## GDPD1, Glycerophosphodiester phosphodiesterase domain containing 1 in Sus scrofa

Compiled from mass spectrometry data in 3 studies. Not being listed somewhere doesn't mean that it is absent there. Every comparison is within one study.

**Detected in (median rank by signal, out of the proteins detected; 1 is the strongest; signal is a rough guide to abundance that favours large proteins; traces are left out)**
caudate nucleus: #2300 of 5100 (1 study)
cerebral cortex: #2400 of 4600 (1 study)
anterior pituitary cells: #3100 of 6400 (1 study)

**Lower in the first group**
PEDV infection vs uninfected control — jejunum of 7-day-old piglets — 2.3× (n=7)